**protein NipSnap homolog 2 (XP_020942022.1), Sus scrofa**

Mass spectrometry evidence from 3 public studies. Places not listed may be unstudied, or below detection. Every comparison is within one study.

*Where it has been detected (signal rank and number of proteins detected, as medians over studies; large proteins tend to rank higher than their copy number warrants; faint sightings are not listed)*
- skeletal muscle (thigh) — #250 of 1700 (1 study)
- skeletal muscle (upper arm) — #260 of 1600 (1 study)
- heart — #290 of 1300 (2 studies, 260 to 320)
- skeletal muscle — #350 of 1800 (2 studies, 270 to 430)
- biceps femoris muscle — #280 of 910 (1 study)
- triceps brachii muscle — #290 of 950 (1 study)
- muscle satellite cells — #1600 of 2700 (1 study)

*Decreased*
- skeletal muscle of domestic pigs | DMD exon 52 deletion vs wild type, younger than 1 week | 2.1x (n=4)